**ND2 – NADH-ubiquinone oxidoreductase chain 2, Arabidopsis thaliana**

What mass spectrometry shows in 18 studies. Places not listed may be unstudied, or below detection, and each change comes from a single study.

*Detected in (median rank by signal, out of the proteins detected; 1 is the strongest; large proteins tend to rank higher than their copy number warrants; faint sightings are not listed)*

* seed — no. 1200 of 7800 (1 study)
* cultured cells — no. 1300 of 2800 (1 study)
* leaf epidermis — no. 2100 of 3700 (1 study)
* shoot — no. 2200 of 3800 (2 studies, 2100 to 2200)
* leaf — no. 1800 of 2600 (3 studies, 1700 to 2100)
* seedling — no. 2500 of 3800 (5 studies, 1200 to 4100)

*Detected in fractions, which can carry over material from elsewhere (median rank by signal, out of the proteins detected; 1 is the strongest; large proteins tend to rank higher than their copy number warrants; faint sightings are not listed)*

* root, plasma membrane — no. 450 of 4800 (1 study)
* seed, polysomes — no. 640 of 5300 (1 study)
* inflorescence, nuclei-enriched extract — no. 940 of 3200 (1 study)

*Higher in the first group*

* carbon starvation vs control with carbon, in atg5 knockout, in Arabidopsis thaliana plants: 1.6-fold (n=4)

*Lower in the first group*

* lon1-1 mutant vs wild type Col-0, in 8-day-old dark-grown seedlings of Arabidopsis thaliana: 1.8-fold (n=3)
* nitrogen starvation vs control with nitrogen, in atg7 knockout, in Arabidopsis thaliana plants: 1.6-fold (n=4)

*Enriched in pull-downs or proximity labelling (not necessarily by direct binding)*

* IMTACT affinity-purified vs crude mitochondrial fraction, flower buds, in mitochondria from flower buds of Arabidopsis thaliana expressing the IMTACT construct: 4.2-fold (n=4)